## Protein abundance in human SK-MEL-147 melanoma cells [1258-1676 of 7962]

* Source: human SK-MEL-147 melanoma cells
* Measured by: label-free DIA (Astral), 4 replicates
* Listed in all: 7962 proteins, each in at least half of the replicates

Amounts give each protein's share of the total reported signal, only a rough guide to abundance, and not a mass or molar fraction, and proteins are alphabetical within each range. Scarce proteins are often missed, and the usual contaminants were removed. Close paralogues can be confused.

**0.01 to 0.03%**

| symbol | protein name |
| --- | --- |
| ACADVL | Very long-chain specific acyl-CoA dehydrogenase, mitochondrial |
| ACSL4 | Long-chain-fatty-acid--CoA ligase 4 |
| AHCYL1/AHCYL2 | S-adenosylhomocysteine hydrolase-like protein 1 |
| AKT1S1 | Proline-rich AKT1 substrate 1 |
| AP3B1 | AP-3 complex subunit beta-1 |
| APOBEC3B/APOBEC3A | DNA dC->dU-editing enzyme APOBEC-3B |
| ARHGEF1 | Rho guanine nucleotide exchange factor 1 |
| ARL1 | ADP-ribosylation factor-like protein 1 |
| ARL6IP1 | ADP-ribosylation factor-like protein 6-interacting protein 1 |
| ATP6V1G1 | V-type proton ATPase subunit G 1 |
| ATXN2L | Ataxin-2-like protein |
| BAG6 | Large proline-rich protein BAG6 |
| BCAT1 | Branched-chain-amino-acid aminotransferase, cytosolic |
| BPNT1 | 3'(2'),5'-bisphosphate nucleotidase 1 |
| CAB39 | Calcium-binding protein 39 |
| CCDC50 | Coiled-coil domain-containing protein 50 |
| CCDC6 | Coiled-coil domain-containing protein 6 |
| CCDC9B | Coiled-coil domain-containing protein 9B |
| CD2BP2 | CD2 antigen cytoplasmic tail-binding protein 2 |
| CD47 | Leukocyte surface antigen CD47 |
| CDC34 | Ubiquitin-conjugating enzyme E2 R1 |
| CDC5L | Cell division cycle 5-like protein |
| CDH2 | Cadherin-2 |
| CDK4 | Cyclin-dependent kinase 4 |
| CDK6 | Cyclin-dependent kinase 6 |
| CEBPZ | CCAAT/enhancer-binding protein zeta |
| CETN2 | Centrin-2 |
| CHMP1A | Charged multivesicular body protein 1a |
| CLTA | Clathrin light chain A |
| CLUH | Clustered mitochondria protein homolog |
| COA7 | Cytochrome c oxidase assembly factor 7 |
| COG6 | Conserved oligomeric Golgi complex subunit 6 |
| COPS5 | COP9 signalosome complex subunit 5 |
| COPS6 | COP9 signalosome complex subunit 6 |
| COPS8 | COP9 signalosome complex subunit 8 |
| CPSF7 | Cleavage and polyadenylation specificity factor subunit 7 |
| CRK | Adapter molecule crk |
| CRYZ | Quinone oxidoreductase |
| CSK | Tyrosine-protein kinase CSK |
| CSNK2A1 | Casein kinase II subunit alpha |
| CTBP2 | C-terminal-binding protein 2 |
| CTNND1 | Catenin delta-1 |
| CTR9 | RNA polymerase-associated protein CTR9 homolog |
| CTSA | Lysosomal protective protein |
| CWF19L1 | CWF19-like protein 1 |
| CYB5A | Cytochrome b5 |
| DALRD3 | DALR anticodon-binding domain-containing protein 3 |
| DCXR | L-xylulose reductase |
| DDX24 | ATP-dependent RNA helicase DDX24 |
| DIS3 | Exosome complex exonuclease RRP44 |
| DNAJC11 | DnaJ homolog subfamily C member 11 |
| DPP3 | Dipeptidyl peptidase 3 |
| DPP9 | Dipeptidyl peptidase 9 |
| DRAP1 | Dr1-associated corepressor |
| DRG1 | Developmentally-regulated GTP-binding protein 1 |
| DUSP3 | Dual specificity protein phosphatase 3 |
| DYNLRB2/DYNLRB1 | Dynein light chain roadblock-type 2 |
| EEA1 | Early endosome antigen 1 |
| EHD1 | EH domain-containing protein 1 |
| EIF1AX | Eukaryotic translation initiation factor 1A, X-chromosomal |
| EIF2AK2 | Interferon-induced, double-stranded RNA-activated protein kinase |
| EIF2B2 | Translation initiation factor eIF2B subunit beta |
| EIF3A | Eukaryotic translation initiation factor 3 subunit A |
| EMG1 | Ribosomal RNA small subunit methyltransferase NEP1 |
| EML4 | Echinoderm microtubule-associated protein-like 4 |
| EPHA2 | Ephrin type-A receptor 2 |
| ERLIN2 | Erlin-2 |
| ERP44 | Endoplasmic reticulum resident protein 44 |
| EXOSC2 | Exosome complex component RRP4 |
| EXOSC8 | Exosome complex component RRP43 |
| EXOSC9 | Exosome complex component RRP45 |
| FAM162A | Protein FAM162A |
| FERMT2 | Fermitin family homolog 2 |
| FLII | Protein flightless-1 homolog |
| FTH1 | Ferritin heavy chain |
| GAPVD1 | GTPase-activating protein and VPS9 domain-containing protein 1 |
| GCLC | Glutamate--cysteine ligase catalytic subunit |
| GEMIN5 | Gem-associated protein 5 |
| GFM1 | Elongation factor G, mitochondrial |
| GMFB | Glia maturation factor beta |
| GNAS | Guanine nucleotide-binding protein G(s) subunit alpha isoforms XLas |
| GNL3L | Guanine nucleotide-binding protein-like 3-like protein |
| GRHPR | Glyoxylate reductase/hydroxypyruvate reductase |
| GRPEL1 | GrpE protein homolog 1, mitochondrial |
| GRSF1 | G-rich sequence factor 1 |
| GSR | Glutathione reductase, mitochondrial |
| GYG1 | Glycogenin-1 |
| HACD3 | Very-long-chain (3R)-3-hydroxyacyl-CoA dehydratase 3 |
| HADH | Hydroxyacyl-coenzyme A dehydrogenase, mitochondrial |
| HAT1 | Histone acetyltransferase type B catalytic subunit |
| HCFC1 | Host cell factor 1 |
| HMGN5 | High mobility group nucleosome-binding domain-containing protein 5 |
| IGF2BP2 | Insulin-like growth factor 2 mRNA-binding protein 2 |
| ILKAP | Integrin-linked kinase-associated serine/threonine phosphatase 2C |
| ISG15 | Ubiquitin-like protein ISG15 |
| JAGN1 | Protein jagunal homolog 1 |
| LARP1 | La-related protein 1 |
| LARP4 | La-related protein 4 |
| LGALS3BP | Galectin-3-binding protein |
| LIMS1/LIMS2 | LIM and senescent cell antigen-like-containing domain protein 1 |
| LRRC40 | Leucine-rich repeat-containing protein 40 |
| LSM8 | U6 snRNA-associated Sm-like protein LSm8 |
| LUC7L2 | Putative RNA-binding protein Luc7-like 2 |
| LYPLA2 | Acyl-protein thioesterase 2 |
| MAGEA4 | Melanoma-associated antigen 4 |
| MAT2B | Methionine adenosyltransferase 2 subunit beta |
| MBOAT7 | Membrane-bound acylglycerophosphatidylinositol O-acyltransferase MBOAT7 |
| MCTS1/MCTS2 | Malignant T-cell-amplified sequence 1 |
| MOB1A/MOB1B | MOB kinase activator 1A |
| MRPS18B | Small ribosomal subunit protein mS40 |
| MTAP | S-methyl-5'-thioadenosine phosphorylase |
| MVD | Diphosphomevalonate decarboxylase |
| NAE1 | NEDD8-activating enzyme E1 regulatory subunit |
| NCAPG | Condensin complex subunit 3 |
| NCAPH | Condensin complex subunit 2 |
| NDUFA4 | Cytochrome c oxidase subunit NDUFA4 |
| NDUFS2 | NADH dehydrogenase [ubiquinone] iron-sulfur protein 2, mitochondrial |
| NHP2 | H/ACA ribonucleoprotein complex subunit 2 |
| NIFK | MKI67 FHA domain-interacting nucleolar phosphoprotein |
| NOC3L | Nucleolar complex protein 3 homolog |
| NPEPPS | Puromycin-sensitive aminopeptidase |
| NRDC | Nardilysin |
| NUDCD1 | NudC domain-containing protein 1 |
| NUDT5 | ADP-sugar pyrophosphatase |
| NUP155 | Nuclear pore complex protein Nup155 |
| NUP50 | Nuclear pore complex protein Nup50 |
| PCMT1 | Protein-L-isoaspartate(D-aspartate) O-methyltransferase |
| PDE12 | 2',5'-phosphodiesterase 12 |
| PDLIM1 | PDZ and LIM domain protein 1 |
| PDLIM4 | PDZ and LIM domain protein 4 |
| PDP1 | [Pyruvate dehydrogenase [acetyl-transferring]]-phosphatase 1, mitochondrial |
| PLCH1 | 1-phosphatidylinositol 4,5-bisphosphate phosphodiesterase eta-1 |
| PLOD3 | Multifunctional procollagen lysine hydroxylase and glycosyltransferase LH3 |
| PMM2 | Phosphomannomutase 2 |
| PMPCA | Mitochondrial-processing peptidase subunit alpha |
| PMVK | Phosphomevalonate kinase |
| POLE3 | DNA polymerase epsilon subunit 3 |
| POLR2H | DNA-directed RNA polymerases I, II, and III subunit RPABC3 |
| POLR2L | DNA-directed RNA polymerases I, II, and III subunit RPABC5 |
| PPIH | Peptidyl-prolyl cis-trans isomerase H |
| PPME1 | Protein phosphatase methylesterase 1 |
| PPP1R12A | Protein phosphatase 1 regulatory subunit 12A |
| PRKAR1A | cAMP-dependent protein kinase type I-alpha regulatory subunit |
| PRMT5 | Protein arginine N-methyltransferase 5 |
| PRPF31 | U4/U6 small nuclear ribonucleoprotein Prp31 |
| PSIP1 | PC4 and SFRS1-interacting protein |
| PTPA | Serine/threonine-protein phosphatase 2A activator |
| PUM3 | Pumilio homolog 3 |
| PXN | Paxillin |
| PYGL | Glycogen phosphorylase, liver form |
| QDPR | Dihydropteridine reductase |
| RAB18 | Ras-related protein Rab-18 |
| RAB33B | Ras-related protein Rab-33B |
| RABGGTB | Geranylgeranyl transferase type-2 subunit beta |
| RB1 | Retinoblastoma-associated protein |
| RBM17 | Splicing factor 45 |
| RBM22 | Pre-mRNA-splicing factor RBM22 |
| RHEB | GTP-binding protein Rheb |
| RRBP1 | Ribosome-binding protein 1 |
| RRP1 | Ribosomal RNA processing protein 1 homolog A |
| RRP9 | U3 small nucleolar RNA-interacting protein 2 |
| SART3 | Spliceosome associated factor 3, U4/U6 recycling protein |
| SCAF11 | Protein SCAF11 |
| SCP2 | Sterol carrier protein 2 |
| SCRN1 | Secernin-1 |
| SDF2L1 | Stromal cell-derived factor 2-like protein 1 |
| SEC11A | Signal peptidase complex catalytic subunit SEC11A |
| SEC31A | Protein transport protein Sec31A |
| SEPTIN11 | Septin-11 |
| SGTA | Small glutamine-rich tetratricopeptide repeat-containing protein alpha |
| SH3GLB1 | Endophilin-B1 |
| SKIC8 | Superkiller complex protein 8 |
| SLC16A3 | Monocarboxylate transporter 4 |
| SLC25A1 | Tricarboxylate transport protein, mitochondrial |
| SMARCC1 | SWI/SNF complex subunit SMARCC1 |
| SMC1A | Structural maintenance of chromosomes protein 1A |
| SNX2 | Sorting nexin-2 |
| SNX6 | Sorting nexin-6 |
| SRSF4 | Serine/arginine-rich splicing factor 4 |
| STAU1 | Double-stranded RNA-binding protein Staufen homolog 1 |
| STRN3 | Striatin-3 |
| SUPT5H | Transcription elongation factor SPT5 |
| SWAP70 | Switch-associated protein 70 |
| SYAP1 | Synapse-associated protein 1 |
| TAX1BP3 | Tax1-binding protein 3 |
| TBC1D15 | TBC1 domain family member 15 |
| TFAM | Transcription factor A, mitochondrial |
| THBS1 | Thrombospondin-1 |
| THEM6 | Protein THEM6 |
| TIMM44 | Mitochondrial import inner membrane translocase subunit TIM44 |
| TIPRL | TIP41-like protein |
| TM9SF2 | Transmembrane 9 superfamily member 2 |
| TMA16 | Translation machinery-associated protein 16 |
| TMCO1 | Calcium load-activated calcium channel |
| TMED9 | Transmembrane emp24 domain-containing protein 9 |
| TMOD3 | Tropomodulin-3 |
| TMX2 | Thioredoxin-related transmembrane protein 2 |
| TOP2A | DNA topoisomerase 2-alpha |
| TPP2 | Tripeptidyl-peptidase 2 |
| TSFM | Elongation factor Ts, mitochondrial |
| TSPAN3 | Tetraspanin-3 |
| TTC1 | Tetratricopeptide repeat protein 1 |
| TUBB3 | Tubulin beta-3 chain |
| TXLNA | Alpha-taxilin |
| TXNDC12 | Thioredoxin domain-containing protein 12 |
| TXNDC9 | Thioredoxin domain-containing protein 9 |
| UBE2K | Ubiquitin-conjugating enzyme E2 K |
| UBE2Z | Ubiquitin-conjugating enzyme E2 Z |
| UBQLN1 | Ubiquilin-1 |
| UFC1 | Ubiquitin-fold modifier-conjugating enzyme 1 |
| UGGT1 | UDP-glucose:glycoprotein glucosyltransferase 1 |
| UPF1 | Regulator of nonsense transcripts 1 |
| USP7 | Ubiquitin carboxyl-terminal hydrolase 7 |
| VPS26A | Vacuolar protein sorting-associated protein 26A |
| WDR82 | WD repeat-containing protein 82 |
| XPOT | Exportin-T |
| YTHDF2 | YTH domain-containing family protein 2 |
| ZC3H15 | Zinc finger CCCH domain-containing protein 15 |
| ZNRD2 | Protein ZNRD2 |

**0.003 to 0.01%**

| gene | name |
| --- | --- |
| ABHD14B | Putative protein-lysine deacylase ABHD14B |
| ACAD9 | Complex I assembly factor ACAD9, mitochondrial |
| ACOT9 | Acyl-coenzyme A thioesterase 9, mitochondrial |
| AGPS | Alkyldihydroxyacetonephosphate synthase, peroxisomal |
| AK4 | Adenylate kinase 4, mitochondrial |
| AP3D1 | AP-3 complex subunit delta-1 |
| APOBEC3C | DNA dC->dU-editing enzyme APOBEC-3C |
| ARPP19 | cAMP-regulated phosphoprotein 19 |
| BLVRA | Biliverdin reductase A |
| BMS1 | Ribosome biogenesis protein BMS1 homolog |
| BRCC3 | Lys-63-specific deubiquitinase BRCC36 |
| CAVIN3 | Caveolae-associated protein 3 |
| CBX1 | Chromobox protein homolog 1 |
| CCDC47 | PAT complex subunit CCDC47 |
| CCNK | Cyclin-K |
| CDK5 | Cyclin-dependent kinase 5 |
| CHMP6 | Charged multivesicular body protein 6 |
| CHP1 | Calcineurin B homologous protein 1 |
| CIAO1 | Probable cytosolic iron-sulfur protein assembly protein CIAO1 |
| CMAS | N-acylneuraminate cytidylyltransferase |
| COPZ1 | Coatomer subunit zeta-1 |
| COX5B | Cytochrome c oxidase subunit 5B, mitochondrial |
| CPSF3 | Cleavage and polyadenylation specificity factor subunit 3 |
| CSNK1A1 | Casein kinase I isoform alpha |
| CSTF1 | Cleavage stimulation factor subunit 1 |
| CTNNB1 | Catenin beta-1 |
| CTSZ | Cathepsin Z |
| CUL1 | Cullin-1 |
| DAP | Death-associated protein 1 |
| DCPS | m7GpppX diphosphatase |
| DCTN3 | Dynactin subunit 3 |
| DDX42 | ATP-dependent RNA helicase DDX42 |
| DECR1 | 2,4-dienoyl-CoA reductase [(3E)-enoyl-CoA-producing], mitochondrial |
| DENR | Density-regulated protein |
| DIMT1 | Dimethyladenosine transferase |
| DNM1L | Dynamin-1-like protein |
| DNM2 | Dynamin-2 |
| DNPEP | Aspartyl aminopeptidase |
| DYNLL1 | Dynein light chain 1, cytoplasmic |
| ELOVL5 | Very long chain fatty acid elongase 5 |
| ERI3 | ERI1 exoribonuclease 3 |
| FANCI | Fanconi anemia group I protein |
| FKBP15 | FK506-binding protein 15 |
| FKBP5 | Peptidyl-prolyl cis-trans isomerase FKBP5 |
| FUBP3 | Far upstream element-binding protein 3 |
| GATD1 | Glutamine amidotransferase-like class 1 domain-containing protein 1 |
| GFPT1 | Glutamine--fructose-6-phosphate aminotransferase [isomerizing] 1 |
| GGCT | Gamma-glutamylcyclotransferase |
| GGH | Gamma-glutamyl hydrolase |
| GMPPB | Mannose-1-phosphate guanylyltransferase catalytic subunit beta |
| GMPR2 | GMP reductase 2 |
| GNB4 | Guanine nucleotide-binding protein subunit beta-4 |
| GPATCH4 | G patch domain-containing protein 4 |
| GRWD1 | Glutamate-rich WD repeat-containing protein 1 |
| GTF2F1 | General transcription factor IIF subunit 1 |
| GTF2I | General transcription factor II-I |
| H2BC12L | Histone H2B type F-S |
| HCCS | Holocytochrome c-type synthase |
| HDAC1 | Histone deacetylase 1 |
| HDGFL2 | Hepatoma-derived growth factor-related protein 2 |
| HDGFL3 | Hepatoma-derived growth factor-related protein 3 |
| HEXB | Beta-hexosaminidase subunit beta |
| HIBCH | 3-hydroxyisobutyryl-CoA hydrolase, mitochondrial |
| HLA-B | HLA class I histocompatibility antigen, B alpha chain |
| HSD17B11 | Estradiol 17-beta-dehydrogenase 11 |
| IDI1 | Isopentenyl-diphosphate Delta-isomerase 1 |
| IGF2BP1 | Insulin-like growth factor 2 mRNA-binding protein 1 |
| IGF2BP3 | Insulin-like growth factor 2 mRNA-binding protein 3 |
| JUND | Transcription factor JunD |
| KIF2A | Kinesin-like protein KIF2A |
| LIG1 | DNA ligase 1 |
| LOXL2 | Lysyl oxidase homolog 2 |
| LSG1 | Large subunit GTPase 1 homolog |
| LSM2 | U6 snRNA-associated Sm-like protein LSm2 |
| MAGEA10 | Melanoma-associated antigen 10 |
| MAGT1 | Dolichyl-diphosphooligosaccharide--protein glycosyltransferase subunit MAGT1 |
| MCAM | Cell surface glycoprotein MUC18 |
| MCMBP | Mini-chromosome maintenance complex-binding protein |
| ME2 | NAD-dependent malic enzyme, mitochondrial |
| MPHOSPH10 | U3 small nucleolar ribonucleoprotein protein MPP10 |
| MRPL1 | Large ribosomal subunit protein uL1m |
| MRPL15 | Large ribosomal subunit protein uL15m |
| MRPS26 | Small ribosomal subunit protein mS26 |
| MRPS27 | Small ribosomal subunit protein mS27 |
| MRPS30 | Large ribosomal subunit protein mL65 |
| MRPS33 | Small ribosomal subunit protein mS33 |
| MRPS9 | Small ribosomal subunit protein uS9m |
| MSH2 | DNA mismatch repair protein Msh2 |
| MTHFD1L | Monofunctional C1-tetrahydrofolate synthase, mitochondrial |
| MTMR11 | Myotubularin-related protein 11 |
| MYH10 | Myosin-10 |
| NASP | Nuclear autoantigenic sperm protein |
| NDUFA12 | NADH dehydrogenase [ubiquinone] 1 alpha subcomplex subunit 12 |
| NDUFS3 | NADH dehydrogenase [ubiquinone] iron-sulfur protein 3, mitochondrial |
| NDUFS6 | NADH dehydrogenase [ubiquinone] iron-sulfur protein 6, mitochondrial |
| NIT2 | Omega-amidase NIT2 |
| NOSIP | Nitric oxide synthase-interacting protein |
| NPC2 | NPC intracellular cholesterol transporter 2 |
| NRBP1 | Nuclear receptor-binding protein |
| NSDHL | Sterol-4-alpha-carboxylate 3-dehydrogenase, decarboxylating |
| NSF | Vesicle-fusing ATPase |
| NUP153 | Nuclear pore complex protein Nup153 |
| NUP205 | Nuclear pore complex protein Nup205 |
| OGFOD1 | Prolyl 3-hydroxylase OGFOD1 |
| ORC6 | Origin recognition complex subunit 6 |
| OXCT1 | Succinyl-CoA:3-ketoacid coenzyme A transferase 1, mitochondrial |
| PACSIN2 | Protein kinase C and casein kinase substrate in neurons protein 2 |
| PACSIN3 | Protein kinase C and casein kinase substrate in neurons protein 3 |
| PAIP1 | Polyadenylate-binding protein-interacting protein 1 |
| PARP4 | Protein mono-ADP-ribosyltransferase PARP4 |
| PARVA | Alpha-parvin |
| PBDC1 | Protein PBDC1 |
| PDCL3 | Phosducin-like protein 3 |
| PDS5B | Sister chromatid cohesion protein PDS5 homolog B |
| PFN3 | Profilin-3 |
| PGM3 | Phosphoacetylglucosamine mutase |
| PGRMC2 | Membrane-associated progesterone receptor component 2 |
| PHPT1 | 14 kDa phosphohistidine phosphatase |
| PITPNA | Phosphatidylinositol transfer protein alpha isoform |
| PLAA | Phospholipase A-2-activating protein |
| PML | Protein PML |
| PNPT1 | Polyribonucleotide nucleotidyltransferase 1, mitochondrial |
| POLDIP2 | Polymerase delta-interacting protein 2 |
| POLR1A | DNA-directed RNA polymerase I subunit RPA1 |
| POLR2A | DNA-directed RNA polymerase II subunit RPB1 |
| POLR2B | DNA-directed RNA polymerase II subunit RPB2 |
| POLR2K | DNA-directed RNA polymerases I, II, and III subunit RPABC4 |
| PPAN | Suppressor of SWI4 1 homolog |
| PPP1R14B | Protein phosphatase 1 regulatory subunit 14B |
| PRKAR2A | cAMP-dependent protein kinase type II-alpha regulatory subunit |
| PRPS2 | Ribose-phosphate pyrophosphokinase 2 |
| PSMD10 | 26S proteasome non-ATPase regulatory subunit 10 |
| PSMD3 | 26S proteasome non-ATPase regulatory subunit 3 |
| PSMD9 | 26S proteasome non-ATPase regulatory subunit 9 |
| PSMG1 | Proteasome assembly chaperone 1 |
| PSMG2 | Proteasome assembly chaperone 2 |
| PSPH | Phosphoserine phosphatase |
| PTGES2 | Prostaglandin E synthase 2 |
| PTPN23 | Tyrosine-protein phosphatase non-receptor type 23 |
| PTRH2 | Peptidyl-tRNA hydrolase 2, mitochondrial |
| PURA | Transcriptional activator protein Pur-alpha |
| RAB1B/RAB1C | Ras-related protein Rab-1B |
| RAB6A | Ras-related protein Rab-6A |
| RAE1 | mRNA export factor RAE1 |
| RANBP2 | E3 SUMO-protein ligase RanBP2 |
| RAP1GDS1 | Rap1 GTPase-GDP dissociation stimulator 1 |
| RBM12 | RNA-binding protein 12 |
| RDH14 | Retinol dehydrogenase 14 |
| RELA | Transcription factor p65 |
| ROCK2 | Rho-associated protein kinase 2 |
| RPA3 | Replication protein A 14 kDa subunit |
| RPL36A | Large ribosomal subunit protein eL42 |
| RPL39/RPL39P5 | Large ribosomal subunit protein eL39 |
| RPP30 | Ribonuclease P protein subunit p30 |
| RPRD1A | Regulation of nuclear pre-mRNA domain-containing protein 1A |
| RPRD1B | Regulation of nuclear pre-mRNA domain-containing protein 1B |
| SAFB2 | Scaffold attachment factor B2 |
| SART1 | U4/U6.U5 tri-snRNP-associated protein 1 |
| SCAMP2 | Secretory carrier-associated membrane protein 2 |
| SCFD1 | Sec1 family domain-containing protein 1 |
| SERPINB6 | Serpin B6 |
| SH3KBP1 | SH3 domain-containing kinase-binding protein 1 |
| SLC25A13 | Electrogenic aspartate/glutamate antiporter SLC25A13, mitochondrial |
| SLC39A14 | Metal cation symporter ZIP14 |
| SMU1 | WD40 repeat-containing protein SMU1 |
| SNX1 | Sorting nexin-1 |
| SNX5 | Sorting nexin-5 |
| SPTLC1 | Serine palmitoyltransferase 1 |
| SRI | Sorcin |
| SRSF5 | Serine/arginine-rich splicing factor 5 |
| STK24 | Serine/threonine-protein kinase 24 |
| STOML3 | Stomatin-like protein 3 |
| SUPT4H1 | Transcription elongation factor SPT4 |
| TBL3 | Transducin beta-like protein 3 |
| TCAF1 | TRPM8 channel-associated factor 1 |
| TES | Testin |
| TIAL1 | Nucleolysin TIAR |
| TM9SF3 | Transmembrane 9 superfamily member 3 |
| TM9SF4 | Transmembrane 9 superfamily member 4 |
| TRAPPC3 | Trafficking protein particle complex subunit 3 |
| TRMT112 | Multifunctional methyltransferase subunit TRM112-like protein |
| TRMT61A | tRNA (adenine(58)-N(1))-methyltransferase catalytic subunit TRMT61A |
| TSR1 | Pre-rRNA-processing protein TSR1 homolog |
| TYMS | Thymidylate synthase |
| UBA6 | Ubiquitin-like modifier-activating enzyme 6 |
| UBE2G2 | Ubiquitin-conjugating enzyme E2 G2 |
| UBLCP1 | Ubiquitin-like domain-containing CTD phosphatase 1 |
| UBR4 | E3 ubiquitin-protein ligase UBR4 |
| UBR5 | E3 ubiquitin-protein ligase UBR5 |
| UBR7 | Putative E3 ubiquitin-protein ligase UBR7 |
| UBTF | Nucleolar transcription factor 1 |
| UQCRQ | Cytochrome b-c1 complex subunit 8 |
| VPS16 | Vacuolar protein sorting-associated protein 16 homolog |
| WDR18 | WD repeat-containing protein 18 |
| WDR3 | WD repeat-containing protein 3 |
| WDR5 | WD repeat-containing protein 5 |
| XPNPEP1 | Xaa-Pro aminopeptidase 1 |
| ZMPSTE24 | CAAX prenyl protease 1 homolog |
| ZNF185 | Zinc finger protein 185 |
| ZNF622 | Cytoplasmic 60S subunit biogenesis factor ZNF622 |